BTBD14B (BTB (POZ) domain containing 14B, isoform CRA_a), Homo sapiens

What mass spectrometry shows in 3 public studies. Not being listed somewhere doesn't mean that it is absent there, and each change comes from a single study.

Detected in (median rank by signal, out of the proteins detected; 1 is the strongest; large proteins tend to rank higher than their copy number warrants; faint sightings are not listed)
  T2 cells  rank 2900 of 4700 (1 study)
  THP-1 cells  rank 3300 of 4800 (1 study)

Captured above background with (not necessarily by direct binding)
  anti-FLAG (FLAG-TCF7L1) pull-down vs IgG control [chromatin immunoprecipitates from doxycycline-induced human H9-TCF7L1 embryonic stem cells]: 19-fold (n=3)